Title: TG 18:0_38:3

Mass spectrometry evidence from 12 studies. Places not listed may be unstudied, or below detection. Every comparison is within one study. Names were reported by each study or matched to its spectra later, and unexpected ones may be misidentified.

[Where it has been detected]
- blood plasma (Homo sapiens) [3 studies]
- liver (Mus musculus) [2 studies]
- blood serum (Homo sapiens) [1 study]
- umbilical cord blood plasma (Homo sapiens) [1 study]
- MCF-7 cells (Homo sapiens) [1 study]
- T-47D cells (Homo sapiens) [1 study]
- A549 cells (Homo sapiens) [1 study]
- bone marrow-derived macrophages (Mus musculus) [1 study]
- liver tumor (Mus musculus) [1 study]
- white adipose tissue (Myotis lucifugus) [1 study]

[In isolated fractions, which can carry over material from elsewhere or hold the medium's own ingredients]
- SH-SY5Y cells, endolysosomes (Homo sapiens) [1 study]

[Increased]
- bone marrow-derived macrophages from male C57BL/6J mice | acetylated LDL preload vs untreated | 13× (n=4)
- bone marrow-derived macrophages from male C57BL/6J mice | TLR3 ligand (48 h) vs untreated | 17× (n=4)
- bone marrow-derived macrophages from male C57BL/6J mice | TLR4 ligand (48 h) vs untreated | 20× (n=4)
- bone marrow-derived macrophages from male C57BL/6J mice | TLR3 ligand (48 h) vs no ligand, both preloaded with acetylated LDL | 2.1× (n=4); this study has 2 more such comparisons
- bone marrow-derived macrophages differentiated in culture from C57BL/6J mice | TLR3 ligand (24 h) vs untreated | 5.1× (n=4)
- bone marrow-derived macrophages differentiated in culture from C57BL/6J mice | TLR4 ligand (24 h) vs untreated | 4.3× (n=4)
- bone marrow-derived macrophages differentiated in culture from C57BL/6J mice | TLR3 ligand (48 h) vs untreated | 14× (n=4)
- bone marrow-derived macrophages differentiated in culture from C57BL/6J mice | TLR4 ligand (48 h) vs untreated | 8.5× (n=4)
- bone marrow-derived macrophages from C57BL/6J mice | TLR3 ligand (48 h) vs untreated, wild type | 11× (n=3)
- bone marrow-derived macrophages from C57BL/6J mice | TLR4 ligand (48 h) vs untreated, wild type | 8.8× (n=4)
- bone marrow-derived macrophages from C57BL/6J mice | TLR4 ligand (48 h) vs untreated, TRIF knockout | 1.7× (n=3)
- bone marrow-derived macrophages from C57BL/6J mice | TLR3 ligand (48 h) vs untreated | 24× (n=4)
- bone marrow-derived macrophages from C57BL/6J mice | TLR4 ligand (48 h) vs untreated | 8.1× (n=4)
- bone marrow-derived macrophages from C57BL/6J mice | TLR7 ligand (48 h) vs untreated | 3.2× (n=4)
- bone marrow-derived macrophages from C57BL/6J mice | TLR4 ligand (48 h) vs untreated, in MyD88 knockout | 1.7× (n=4)
- bone marrow-derived macrophages from C57BL/6J mice, wild-type | TLR3 ligand vs untreated | 11× (n=4)
- bone marrow-derived macrophages from C57BL/6J mice, wild-type | TLR4 ligand vs untreated | 2.7× (n=4)
- bone marrow-derived macrophages from C57BL/6J mice, wild-type | TLR4 ligand plus interferon-gamma vs untreated | 6.7× (n=4)
- bone marrow-derived macrophages from C57BL/6J mice, IFNAR knockout | TLR4 ligand plus interferon-gamma vs untreated, in IFNAR knockout cells | 2.5× (n=4)
- liver of adult male C57BL/6N mice | high fat diet vs control diet, both PBS injected | 10× (n=4)
- human MCF-7 breast cancer cells | giredestrant (7 days) vs DMSO | 2× (n=4)
- human MCF-7 breast cancer cells | giredestrant (1 nM, 7 days) vs DMSO | 2.4× (n=4)
- human MCF-7 breast cancer cells | palbociclib (200 nM, 7 days) vs DMSO | 2.6× (n=4)
- human MCF-7 breast cancer cells | giredestrant plus palbociclib (7 days) vs DMSO | 11× (n=4)
- human T-47D breast cancer cells | giredestrant plus palbociclib (7 days) vs DMSO | 1.5× (n=4)

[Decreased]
- bone marrow-derived macrophages from male C57BL/6J mice | TLR2 ligand (48 h) vs untreated | 2× (n=4)
- bone marrow-derived macrophages from male C57BL/6J mice | TLR9 ligand (48 h) vs untreated | 2.3× (n=4)
- bone marrow-derived macrophages differentiated in culture from C57BL/6J mice | TLR7 ligand (24 h) vs untreated | 1.5× (n=4)
- bone marrow-derived macrophages differentiated in culture from C57BL/6J mice | TLR2 ligand (48 h) vs untreated | 1.5× (n=4)
- bone marrow-derived macrophages differentiated in culture from C57BL/6J mice | TLR9 ligand (48 h) vs untreated | 1.5× (n=4)
- bone marrow-derived macrophages from C57BL/6J mice, IFNAR knockout | TLR4 ligand vs untreated, in IFNAR knockout cells | 2.2× (n=4)